Drosophila melanogaster Acf (ATP-dependent chromatin assembly factor large subunit)

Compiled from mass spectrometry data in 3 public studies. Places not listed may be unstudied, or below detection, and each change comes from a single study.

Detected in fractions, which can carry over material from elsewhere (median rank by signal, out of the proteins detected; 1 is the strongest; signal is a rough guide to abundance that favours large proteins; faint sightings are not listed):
Kc167 cells, nucleus | #260 of 3600 (1 study)
embryo, nucleus | #280 of 3600 (1 study)

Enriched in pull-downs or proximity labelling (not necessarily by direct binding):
formaldehyde crosslinked vs non-crosslinked, in oligo-dT polyA+ RNA pull-downs from Drosophila S2 cells: quantified only in FA (n=3)